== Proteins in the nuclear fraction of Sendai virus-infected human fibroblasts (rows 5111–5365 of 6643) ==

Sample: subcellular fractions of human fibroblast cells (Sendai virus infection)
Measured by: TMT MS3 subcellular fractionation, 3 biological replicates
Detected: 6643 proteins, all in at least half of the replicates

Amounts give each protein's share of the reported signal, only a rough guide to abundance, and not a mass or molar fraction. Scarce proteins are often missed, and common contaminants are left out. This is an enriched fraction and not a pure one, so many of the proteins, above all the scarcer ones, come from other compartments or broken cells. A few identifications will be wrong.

GLTP – Glycolipid transfer protein [Q9NZD2]	28 ppm
CYLD – Ubiquitin carboxyl-terminal hydrolase CYLD [Q9NQC7]	28 ppm
COX7A2 – Cytochrome c oxidase subunit 7A2, mitochondrial [P14406]	28 ppm
MRPS33 – Small ribosomal subunit protein mS33 [Q9Y291]	28 ppm
RPS19BP1 – Active regulator of SIRT1 [Q86WX3]	28 ppm
RC3H2 – Roquin-2 [Q9HBD1]	28 ppm
ATXN7 – Ataxin-7 [O15265]	27 ppm
DDX19A – ATP-dependent RNA helicase DDX19A [Q9NUU7]	27 ppm
TRAPPC4 – Trafficking protein particle complex subunit 4 [Q9Y296]	27 ppm
CNRIP1 – CB1 cannabinoid receptor-interacting protein 1 [Q96F85]	27 ppm
PAXX – Protein PAXX [Q9BUH6]	27 ppm
NCOA4 – Nuclear receptor coactivator 4 [Q13772]	27 ppm
ARPIN – Arpin [Q7Z6K5]	27 ppm
COPS7B – COP9 signalosome complex subunit 7b [Q9H9Q2]	27 ppm
SEC22A – Vesicle-trafficking protein SEC22a [Q96IW7]	27 ppm
TIMM29 – Mitochondrial import inner membrane translocase subunit Tim29 [Q9BSF4]	27 ppm, found in 2 of 3
SDC1 – Syndecan-1 [P18827]	27 ppm
ZCCHC3 – Zinc finger CCHC domain-containing protein 3 [Q9NUD5]	27 ppm
CLEC11A – C-type lectin domain family 11 member A [Q9Y240]	27 ppm
COX11 – Cytochrome c oxidase assembly protein COX11, mitochondrial [Q9Y6N1]	27 ppm
GPR107 – Protein GPR107 [Q5VW38]	27 ppm
ATP8B1 – Phospholipid-transporting ATPase IC [O43520]	27 ppm
SPATA20 – Spermatogenesis-associated protein 20 [Q8TB22]	27 ppm
QTRT2 – Queuine tRNA-ribosyltransferase accessory subunit 2 [Q9H974]	27 ppm
NAPRT – Nicotinate phosphoribosyltransferase [Q6XQN6]	27 ppm
ANKS1A – Ankyrin repeat and SAM domain-containing protein 1A [Q92625]	27 ppm
MTFR1L – Mitochondrial fission regulator 1-like [Q9H019]	27 ppm
SGPP1 – Sphingosine-1-phosphate phosphatase 1 [Q9BX95]	27 ppm
KIAA0319L – Dyslexia-associated protein KIAA0319-like protein [Q8IZA0]	27 ppm
ZC3HAV1L – Zinc finger CCCH-type antiviral protein 1-like [Q96H79]	27 ppm
C18orf21 – UPF0711 protein C18orf21 [Q32NC0]	27 ppm, found in 2 of 3
YIPF5 – Protein YIPF5 [Q969M3]	27 ppm
FBXO5 – F-box only protein 5 [Q9UKT4]	27 ppm
PSMF1 – Proteasome inhibitor PI31 subunit [Q92530]	27 ppm
FRA10AC1 – Protein FRA10AC1 [Q70Z53]	27 ppm
CCNL2 – Cyclin-L2 [Q96S94]	27 ppm
JAGN1 – Protein jagunal homolog 1 [Q8N5M9]	27 ppm
GINM1 – Glycoprotein integral membrane protein 1 [Q9NU53]	27 ppm
FTSJ1 – tRNA (cytidine(32)/guanosine(34)-2'-O)-methyltransferase [Q9UET6]	27 ppm
THEM4 – Acyl-coenzyme A thioesterase THEM4 [Q5T1C6]	27 ppm
IBA57 – Iron-sulfur cluster assembly factor IBA57, mitochondrial [Q5T440]	27 ppm
SIX4 – Homeobox protein SIX4 [Q9UIU6]	27 ppm
FAM107B – Protein FAM107B [Q9H098]	27 ppm
SEMA3D – Semaphorin-3D [O95025]	27 ppm
ZFP36L2 – mRNA decay activator protein ZFP36L2 [P47974]	27 ppm
DCAF7 – DDB1- and CUL4-associated factor 7 [P61962]	27 ppm
TM9SF1 – Transmembrane 9 superfamily member 1 [O15321]	27 ppm
HAUS4 – HAUS augmin-like complex subunit 4 [Q9H6D7]	27 ppm
AVEN – Cell death regulator Aven [Q9NQS1]	27 ppm
TTC21B – Tetratricopeptide repeat protein 21B [Q7Z4L5]	27 ppm
FUNDC2 – FUN14 domain-containing protein 2 [Q9BWH2]	27 ppm
TIMM22 – Mitochondrial import inner membrane translocase subunit Tim22 [Q9Y584]	27 ppm
NCK2 – Cytoplasmic protein NCK2 [O43639]	27 ppm
TAF5L – TAF5-like RNA polymerase II p300/CBP-associated factor-associated factor 65 kDa subunit 5L [O75529]	27 ppm
EMC10 – ER membrane protein complex subunit 10 [Q5UCC4]	27 ppm
TRMT11 – tRNA (guanine(10)-N(2))-methyltransferase TRMT11 [Q7Z4G4]	27 ppm
PDE5A – cGMP-specific 3',5'-cyclic phosphodiesterase [O76074]	27 ppm
SPC24 – Kinetochore protein Spc24 [Q8NBT2]	27 ppm
CLSTN1 – Calsyntenin-1 [O94985]	27 ppm
APPL1 – DCC-interacting protein 13-alpha [Q9UKG1]	27 ppm
NEK6 – Serine/threonine-protein kinase Nek6 [Q9HC98]	27 ppm
CDK17 – Cyclin-dependent kinase 17 [Q00537]	27 ppm
MTMR1 – Phosphatidylinositol-3-phosphate phosphatase MTMR1 [Q13613]	27 ppm
STX2 – Syntaxin-2 [P32856]	27 ppm
SLC25A15 – Mitochondrial ornithine transporter 1 [Q9Y619]	27 ppm
UBR3 – E3 ubiquitin-protein ligase UBR3 [Q6ZT12]	27 ppm
UBTD2 – Ubiquitin domain-containing protein 2 [Q8WUN7]	26 ppm
MRTFB – Myocardin-related transcription factor B [Q9ULH7]	26 ppm
ACAD10 – Acyl-CoA dehydrogenase family member 10 [Q6JQN1]	26 ppm
FCGRT – IgG receptor FcRn large subunit p51 [P55899]	26 ppm
IRS1 – Insulin receptor substrate 1 [P35568]	26 ppm
COX6A1 – Cytochrome c oxidase subunit 6A1, mitochondrial [P12074]	26 ppm
UCK2 – Uridine-cytidine kinase 2 [Q9BZX2]	26 ppm
CMC2 – COX assembly mitochondrial protein 2 homolog [Q9NRP2]	26 ppm
BET1L – BET1-like protein [Q9NYM9]	26 ppm
KDM5C – Lysine-specific demethylase 5C [P41229]	26 ppm
GDAP1 – Ganglioside-induced differentiation-associated protein 1 [Q8TB36]	26 ppm
TNRC18 – Trinucleotide repeat-containing gene 18 protein [O15417]	26 ppm
CISD3 – CDGSH iron-sulfur domain-containing protein 3, mitochondrial [P0C7P0]	26 ppm
STRBP – Spermatid perinuclear RNA-binding protein [Q96SI9]	26 ppm
UNK – RING finger protein unkempt homolog [Q9C0B0]	26 ppm
CYBRD1 – Plasma membrane ascorbate-dependent reductase CYBRD1 [Q53TN4]	26 ppm
COL8A1 – Collagen alpha-1(VIII) chain [P27658]	26 ppm
RAPGEF2 – Rap guanine nucleotide exchange factor 2 [Q9Y4G8]	26 ppm
DKK3 – Dickkopf-related protein 3 [Q9UBP4]	26 ppm
FOXJ3 – Forkhead box protein J3 [Q9UPW0]	26 ppm
DPCD – Protein DPCD [Q9BVM2]	26 ppm
LDB1 – LIM domain-binding protein 1 [Q86U70]	26 ppm
DPF1 – Zinc finger protein neuro-d4 [Q92782]	26 ppm
HSCB – Iron-sulfur cluster co-chaperone protein HscB [Q8IWL3]	26 ppm
TMEM237 – Transmembrane protein 237 [Q96Q45]	26 ppm
PDZRN3 – E3 ubiquitin-protein ligase PDZRN3 [Q9UPQ7]	26 ppm
CTSK – Cathepsin K [P43235]	26 ppm
DCK – Deoxycytidine kinase [P27707]	26 ppm
ST3GAL4 – CMP-N-acetylneuraminate-beta-galactosamide-alpha-2,3-sialyltransferase 4 [Q11206]	26 ppm
CORO1A – Coronin-1A [P31146]	26 ppm
SLC16A7 – Monocarboxylate transporter 2 [O60669]	26 ppm
ALKBH3 – Alpha-ketoglutarate-dependent dioxygenase alkB homolog 3 [Q96Q83]	26 ppm
TUSC3 – Dolichyl-diphosphooligosaccharide--protein glycosyltransferase subunit TUSC3 [Q13454]	26 ppm
CTU2 – Cytoplasmic tRNA 2-thiolation protein 2 [Q2VPK5]	26 ppm
STX3 – Syntaxin-3 [Q13277]	26 ppm
PIH1D1 – PIH1 domain-containing protein 1 [Q9NWS0]	26 ppm
SOWAHC – Ankyrin repeat domain-containing protein SOWAHC [Q53LP3]	26 ppm
KCTD9 – BTB/POZ domain-containing protein KCTD9 [Q7L273]	26 ppm
UNC5B – Netrin receptor UNC5B [Q8IZJ1]	26 ppm, found in 2 of 3
MLF2 – Myeloid leukemia factor 2 [Q15773]	26 ppm
MTHFSD – Methenyltetrahydrofolate synthase domain-containing protein [Q2M296]	26 ppm
MARCHF6 – E3 ubiquitin-protein ligase MARCHF6 [O60337]	26 ppm
ABCB8 – Mitochondrial potassium channel ATP-binding subunit [Q9NUT2]	26 ppm
CAVIN2 – Caveolae-associated protein 2 [O95810]	26 ppm
UBE3B – Ubiquitin-protein ligase E3B [Q7Z3V4]	26 ppm
SLC12A9 – Solute carrier family 12 member 9 [Q9BXP2]	26 ppm
SAYSD1 – SAYSvFN domain-containing protein 1 [Q9NPB0]	26 ppm
RAB4A – Ras-related protein Rab-4A [P20338]	26 ppm
ZNF629 – Zinc finger protein 629 [Q9UEG4]	26 ppm
GPR108 – Protein GPR108 [Q9NPR9]	26 ppm
AP4E1 – AP-4 complex subunit epsilon-1 [Q9UPM8]	26 ppm
WBP2 – WW domain-binding protein 2 [Q969T9]	26 ppm
SS18 – Protein SSXT [Q15532]	26 ppm
RPS6KA6 – Ribosomal protein S6 kinase alpha-6 [Q9UK32]	26 ppm
AGA – N(4)-(beta-N-acetylglucosaminyl)-L-asparaginase [P20933]	26 ppm
CHMP5 – Charged multivesicular body protein 5 [Q9NZZ3]	26 ppm
SH3D19 – SH3 domain-containing protein 19 [Q5HYK7]	26 ppm
UQCC2 – Ubiquinol-cytochrome c reductase complex assembly factor 2 [Q9BRT2]	26 ppm
BMPER – BMP-binding endothelial regulator protein [Q8N8U9]	26 ppm
TWIST1 – Twist-related protein 1 [Q15672]	26 ppm
MGLL – Monoglyceride lipase [Q99685]	26 ppm
GEMIN6 – Gem-associated protein 6 [Q8WXD5]	26 ppm
TRAPPC3 – Trafficking protein particle complex subunit 3 [O43617]	26 ppm
COMMD1 – COMM domain-containing protein 1 [Q8N668]	26 ppm
GNAI1 – Guanine nucleotide-binding protein G(i) subunit alpha-1 [P63096]	26 ppm
NRDE2 – Nuclear exosome regulator NRDE2 [Q9H7Z3]	26 ppm
LRCH2 – Leucine-rich repeat and calponin homology domain-containing protein 2 [Q5VUJ6]	26 ppm
OSBPL11 – Oxysterol-binding protein-related protein 11 [Q9BXB4]	26 ppm
UBQLN1 – Ubiquilin-1 [Q9UMX0]	26 ppm
MIB2 – E3 ubiquitin-protein ligase MIB2 [Q96AX9]	26 ppm
WASHC3 – WASH complex subunit 3 [Q9Y3C0]	26 ppm
LSM1 – U6 snRNA-associated Sm-like protein LSm1 [O15116]	26 ppm
MAGI3 – Membrane-associated guanylate kinase, WW and PDZ domain-containing protein 3 [Q5TCQ9]	26 ppm
ABLIM1 – Actin-binding LIM protein 1 [O14639]	26 ppm
R3HDM1 – R3H domain-containing protein 1 [Q15032]	25 ppm
ATP9B – Probable phospholipid-transporting ATPase IIB [O43861]	25 ppm
COA3 – Cytochrome c oxidase assembly factor 3 homolog, mitochondrial [Q9Y2R0]	25 ppm
LYPLA2 – Acyl-protein thioesterase 2 [O95372]	25 ppm
MRPL42 – Large ribosomal subunit protein mL42 [Q9Y6G3]	25 ppm
NDRG3 – Protein NDRG3 [Q9UGV2]	25 ppm
FUCA1 – Tissue alpha-L-fucosidase [P04066]	25 ppm
LRP12 – Low-density lipoprotein receptor-related protein 12 [Q9Y561]	25 ppm
CXorf38 – Uncharacterized protein CXorf38 [Q8TB03]	25 ppm
TNFRSF10A – Tumor necrosis factor receptor superfamily member 10A [O00220]	25 ppm
AP1S1 – AP-1 complex subunit sigma-1A [P61966]	25 ppm
TMEM63B – Mechanosensitive cation channel TMEM63B [Q5T3F8]	25 ppm
MAPK7 – Mitogen-activated protein kinase 7 [Q13164]	25 ppm
IRAK4 – Interleukin-1 receptor-associated kinase 4 [Q9NWZ3]	25 ppm
NR4A3 – Nuclear receptor subfamily 4 group A member 3 [Q92570]	25 ppm
INPP4A – Inositol polyphosphate-4-phosphatase type I A [Q96PE3]	25 ppm
STXBP2 – Syntaxin-binding protein 2 [Q15833]	25 ppm, found in 2 of 3
C2CD2L – Phospholipid transfer protein C2CD2L [O14523]	25 ppm
ARHGEF6 – Rho guanine nucleotide exchange factor 6 [Q15052]	25 ppm
UBL7 – Ubiquitin-like protein 7 [Q96S82]	25 ppm
CCN3 – CCN family member 3 [P48745]	25 ppm
AMOTL1 – Angiomotin-like protein 1 [Q8IY63]	25 ppm
UBAC2 – Ubiquitin-associated domain-containing protein 2 [Q8NBM4]	25 ppm
UBE2J1 – Ubiquitin-conjugating enzyme E2 J1 [Q9Y385]	25 ppm
WDR6 – tRNA (34-2'-O)-methyltransferase regulator WDR6 [Q9NNW5]	25 ppm
ZNF706 – Zinc finger protein 706 [Q9Y5V0]	25 ppm
GSDMD – Gasdermin-D [P57764]	25 ppm
TTI2 – TELO2-interacting protein 2 [Q6NXR4]	25 ppm
ELMO1 – Engulfment and cell motility protein 1 [Q92556]	25 ppm
WDR37 – WD repeat-containing protein 37 [Q9Y2I8]	25 ppm
HEG1 – Protein HEG homolog 1 [Q9ULI3]	25 ppm
UST – Uronyl 2-sulfotransferase [Q9Y2C2]	25 ppm
TMEM33 – Transmembrane protein 33 [P57088]	25 ppm
MRPL18 – Large ribosomal subunit protein uL18m [Q9H0U6]	25 ppm
TMEM128 – Transmembrane protein 128 [Q5BJH2]	25 ppm
SGTB – Small glutamine-rich tetratricopeptide repeat-containing protein beta [Q96EQ0]	25 ppm
TTC28 – Tetratricopeptide repeat protein 28 [Q96AY4]	25 ppm
GDAP2 – Ganglioside-induced differentiation-associated protein 2 [Q9NXN4]	25 ppm
WWC2 – Protein WWC2 [Q6AWC2]	25 ppm
SLC39A6 – Zinc transporter ZIP6 [Q13433]	25 ppm
EFHD1 – EF-hand domain-containing protein D1 [Q9BUP0]	25 ppm, found in 2 of 3
GM2A – Ganglioside GM2 activator [P17900]	25 ppm
GABARAPL2 – Gamma-aminobutyric acid receptor-associated protein-like 2 [P60520]	25 ppm
SMPD1 – Sphingomyelin phosphodiesterase [P17405]	25 ppm
IFT57 – Intraflagellar transport protein 57 homolog [Q9NWB7]	25 ppm
SYVN1 – E3 ubiquitin-protein ligase synoviolin [Q86TM6]	25 ppm
MAPKAP1 – Target of rapamycin complex 2 subunit MAPKAP1 [Q9BPZ7]	25 ppm
PLEKHO1 – Pleckstrin homology domain-containing family O member 1 [Q53GL0]	25 ppm
KRIT1 – Krev interaction trapped protein 1 [O00522]	25 ppm
BRAT1 – Integrator complex assembly factor BRAT1 [Q6PJG6]	25 ppm
NOTCH1 – Neurogenic locus notch homolog protein 1 [P46531]	25 ppm
NAF1 – H/ACA ribonucleoprotein complex non-core subunit NAF1 [Q96HR8]	25 ppm
VPS28 – Vacuolar protein sorting-associated protein 28 homolog [Q9UK41]	25 ppm
PTPRA – Receptor-type tyrosine-protein phosphatase alpha [P18433]	25 ppm
ICE2 – Little elongation complex subunit 2 [Q659A1]	24 ppm
L2HGDH – L-2-hydroxyglutarate dehydrogenase, mitochondrial [Q9H9P8]	24 ppm
DCAF16 – DDB1- and CUL4-associated factor 16 [Q9NXF7]	24 ppm
UBE2J2 – Ubiquitin-conjugating enzyme E2 J2 [Q8N2K1]	24 ppm
ASF1B – Histone chaperone ASF1B [Q9NVP2]	24 ppm
JADE1 – Protein Jade-1 [Q6IE81]	24 ppm
SASS6 – Spindle assembly abnormal protein 6 homolog [Q6UVJ0]	24 ppm
GOLGA7 – Golgin subfamily A member 7 [Q7Z5G4]	24 ppm
TSPAN5 – Tetraspanin-5 [P62079]	24 ppm, found in 2 of 3
FOXRED1 – FAD-dependent oxidoreductase domain-containing protein 1 [Q96CU9]	24 ppm
SDCCAG8 – Serologically defined colon cancer antigen 8 [Q86SQ7]	24 ppm
SRF – Serum response factor [P11831]	24 ppm
POT1 – Protection of telomeres protein 1 [Q9NUX5]	24 ppm
ZDHHC17 – Palmitoyltransferase ZDHHC17 [Q8IUH5]	24 ppm
CPAP – Centrosomal P4.1-associated protein [Q9HC77]	24 ppm
PDCD2 – Programmed cell death protein 2 [Q16342]	24 ppm
DPY19L4 – Probable C-mannosyltransferase DPY19L4 [Q7Z388]	24 ppm
NLRX1 – NLR family member X1 [Q86UT6]	24 ppm
ZNF330 – Zinc finger protein 330 [Q9Y3S2]	24 ppm
SYTL2 – Synaptotagmin-like protein 2 [Q9HCH5]	24 ppm
SHFL – Shiftless antiviral inhibitor of ribosomal frameshifting protein [Q9NUL5]	24 ppm
RNF123 – E3 ubiquitin-protein ligase RNF123 [Q5XPI4]	24 ppm
SMIM12 – Small integral membrane protein 12 [Q96EX1]	24 ppm, found in 2 of 3
TNFRSF10B – Tumor necrosis factor receptor superfamily member 10B [O14763]	24 ppm
ASXL2 – Putative Polycomb group protein ASXL2 [Q76L83]	24 ppm
MRGPRF – Mas-related G-protein coupled receptor member F [Q96AM1]	24 ppm
RAPGEF1 – Rap guanine nucleotide exchange factor 1 [Q13905]	24 ppm
TTC27 – Tetratricopeptide repeat protein 27 [Q6P3X3]	24 ppm
RBMX2 – RNA-binding motif protein, X-linked 2 [Q9Y388]	24 ppm
STX17 – Syntaxin-17 [P56962]	24 ppm
COMMD2 – COMM domain-containing protein 2 [Q86X83]	24 ppm
EEF2K – Eukaryotic elongation factor 2 kinase [O00418]	24 ppm
ABCC3 – ATP-binding cassette sub-family C member 3 [O15438]	24 ppm
KLHL22 – Kelch-like protein 22 [Q53GT1]	24 ppm
UBA7 – Ubiquitin-like modifier-activating enzyme 7 [P41226]	24 ppm
MAST2 – Microtubule-associated serine/threonine-protein kinase 2 [Q6P0Q8]	24 ppm
CHMP4A – Charged multivesicular body protein 4a [Q9BY43]	24 ppm
CEP43 – Centrosomal protein 43 [O95684]	24 ppm
DKK1 – Dickkopf-related protein 1 [O94907]	24 ppm
TARBP2 – RISC-loading complex subunit TARBP2 [Q15633]	24 ppm
GGA1 – ADP-ribosylation factor-binding protein GGA1 [Q9UJY5]	24 ppm
MTFR1 – Mitochondrial fission regulator 1 [Q15390]	24 ppm
TCAF2 – TRPM8 channel-associated factor 2 [A6NFQ2]	24 ppm
ELF2 – ETS-related transcription factor Elf-2 [Q15723]	24 ppm
CNOT4 – CCR4-NOT transcription complex subunit 4 [O95628]	24 ppm
GPALPP1 – GPALPP motifs-containing protein 1 [Q8IXQ4]	24 ppm
TANC2 – Protein TANC2 [Q9HCD6]	24 ppm
ADPRS – ADP-ribosylhydrolase ARH3 [Q9NX46]	24 ppm
PDCL – Phosducin-like protein [Q13371]	24 ppm
TRAF3IP1 – TRAF3-interacting protein 1 [Q8TDR0]	24 ppm
MLPH – Melanophilin [Q9BV36]	24 ppm
CACUL1 – CDK2-associated and cullin domain-containing protein 1 [Q86Y37]	24 ppm
SLC9A7 – Sodium/hydrogen exchanger 7 [Q96T83]	24 ppm
PTTG1IP – Pituitary tumor-transforming gene 1 protein-interacting protein [P53801]	24 ppm
CD40 – Tumor necrosis factor receptor superfamily member 5 [P25942]	24 ppm
GEMIN8 – Gem-associated protein 8 [Q9NWZ8]	24 ppm
GALC – Galactocerebrosidase [P54803]	24 ppm
GINS2 – DNA replication complex GINS protein PSF2 [Q9Y248]	24 ppm
MMGT1 – ER membrane protein complex subunit 5 [Q8N4V1]	24 ppm
LAMA1 – Laminin subunit alpha-1 [P25391]	24 ppm
SNAPC4 – snRNA-activating protein complex subunit 4 [Q5SXM2]	23 ppm